Title: RPS3, Small ribosomal subunit protein uS3, Candida albicans

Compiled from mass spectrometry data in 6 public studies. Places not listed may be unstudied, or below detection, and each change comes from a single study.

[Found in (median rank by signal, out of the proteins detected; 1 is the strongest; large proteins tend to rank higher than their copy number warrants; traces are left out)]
cultured cells; rank 62 of 3600 (3 studies, 15 to 80)
bone marrow-derived macrophages (Mus musculus with Candida albicans); rank 130 of 9300 (1 study)

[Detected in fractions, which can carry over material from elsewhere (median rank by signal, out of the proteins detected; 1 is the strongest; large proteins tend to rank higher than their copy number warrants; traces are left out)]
biofilm, extracellular vesicles; rank 52 of 400 (1 study)
cultured cells, mitochondria; rank 420 of 2000 (1 study)

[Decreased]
YNB-NAG vs YNB minimal medium [Candida albicans SC5314 cells]: 1.6x (n=4)
Lee medium vs YNB minimal medium [Candida albicans SC5314 cells]: 2x (n=4)